**Competition of excess L15 against its photo-affinity probe in Staphylococcus aureus USA300 JE2**

Staphylococcus aureus USA300 Lac (JE2) cells were labelled with 3 µM of the photo-affinity probe L15-P, either alone or together with a 10-fold excess of the parent antibiotic L15. Probe-bound proteins were then enriched on streptavidin beads. Proteins whose capture drops with the competitor are candidates for binding at the same site as L15, whereas crosslinker-driven background is expected to stay unchanged.

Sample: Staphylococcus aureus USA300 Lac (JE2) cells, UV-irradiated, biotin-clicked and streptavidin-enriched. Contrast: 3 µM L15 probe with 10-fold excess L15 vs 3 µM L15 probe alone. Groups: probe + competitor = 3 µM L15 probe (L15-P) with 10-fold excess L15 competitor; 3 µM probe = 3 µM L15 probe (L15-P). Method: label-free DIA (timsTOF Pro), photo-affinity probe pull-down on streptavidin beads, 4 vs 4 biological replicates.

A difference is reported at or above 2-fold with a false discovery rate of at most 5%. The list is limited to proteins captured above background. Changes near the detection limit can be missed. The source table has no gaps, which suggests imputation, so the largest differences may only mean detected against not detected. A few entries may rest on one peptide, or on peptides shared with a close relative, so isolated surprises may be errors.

Of 1547 proteins tested, 9 were higher and 20 lower in “probe + competitor” than in “3 µM probe”.

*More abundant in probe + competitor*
SAUSA300_0328 (Lipoate--protein ligase): 9.4×; SAUSA300_1070 (Acetyltransferase, GNAT family): 4.7×; SAUSA300_1199 (Putative aluminium resistance protein): 4.4×; SAUSA300_1354 (Uncharacterized protein): 3.5×; esaA (Type VII secretion system accessory factor EsaA): 3.3×; SAUSA300_0591 (Acetyltransferase, GNAT family): 2.6×; SAUSA300_1795 (UPF0342 protein SAUSA300_1795): 2.6×; SAUSA300_2518 (Uncharacterized hydrolase SAUSA300_2518): 2.4×; SAUSA300_0289 (TIGR01741 family protein): 2.1×.

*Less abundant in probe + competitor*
tenA (Aminopyrimidine aminohydrolase): 8.1×; SAUSA300_0393 (DUF1304 domain-containing protein): 6.1×; spsB (Signal peptidase I): 5.6×; lspA (Lipoprotein signal peptidase): 4.6×; SAUSA300_0313 (Putative nucleoside permease NupC): 4.2×; SAUSA300_1084 (YggT family protein): 4.1×; SAUSA300_0111 (Uncharacterized protein): 4.1×; SAUSA300_2529 (PhnB-like domain-containing protein): 3.5×; oppB (Oligopeptide ABC transporter, permease protein): 3.4×; SAUSA300_2133 (Transporter gate domain protein): 3.3×; SAUSA300_0631 (Putative nucleoside transporter): 3.2×; SAUSA300_0987 (Cytochrome D ubiquinol oxidase, subunit II): 3×; nupC (Pyrimidine nucleoside transport protein): 2.8×; mntH (Divalent metal cation transporter MntH): 2.6×; mepA (Multidrug export protein MepA): 2.5×; SAUSA300_0979 (Thiamine ABC transporter permease): 2.3×; pfoR (Perfringolysin O regulator protein): 2.2×; SAUSA300_2380 (AraC effector-binding domain-containing protein): 2.2×; copB (Probable copper-transporting P-type ATPase B): 2.1×; SAUSA300_0443 (YibE/F-like protein): 2.1×.

Capture of TenA, signal peptidase SpsB and lipoprotein signal peptidase LspA falls with excess L15, as does capture of several nucleoside and oligopeptide transporters. SpsB is an essential enzyme for protein secretion. A few proteins rise with the competitor, including EsaA, which the probe also enriched over DMSO.